Schizosaccharomyces pombe bgl2, Glucan 1,3-beta-glucosidase

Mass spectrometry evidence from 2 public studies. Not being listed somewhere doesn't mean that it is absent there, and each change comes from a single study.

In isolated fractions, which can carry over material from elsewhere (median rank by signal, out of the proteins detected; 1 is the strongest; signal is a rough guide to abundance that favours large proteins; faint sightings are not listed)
• cultured cells, culture medium; no. 44 of 2800 (1 study)

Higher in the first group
• phosphate-free medium for 12 h vs before starvation [Schizosaccharomyces pombe whole-cell lysates]: 3.2×
• phosphate-free medium for 24 h vs before starvation [Schizosaccharomyces pombe whole-cell lysates]: 6.1×
• phosphate starvation for 12 h vs phosphate-replete medium [culture medium of Schizosaccharomyces pombe cells grown in defined synthetic medium for 12 h]: 6.1× (n=3)